## DTX46 – Protein DETOXIFICATION 46, chloroplastic in Arabidopsis thaliana

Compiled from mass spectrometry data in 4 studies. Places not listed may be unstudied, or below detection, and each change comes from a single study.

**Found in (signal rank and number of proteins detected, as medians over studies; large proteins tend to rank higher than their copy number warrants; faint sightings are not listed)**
- rosette [#2500 of 4600 (2 studies, 2500 to 2600)]
- seedling [#2900 of 5000 (2 studies, 2600 to 3300)]

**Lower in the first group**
- seedlings of Arabidopsis thaliana Col-0 | 150 mM NaCl for 2 days vs untreated, in Col-0 | quantified only in Col-0 control (n=3)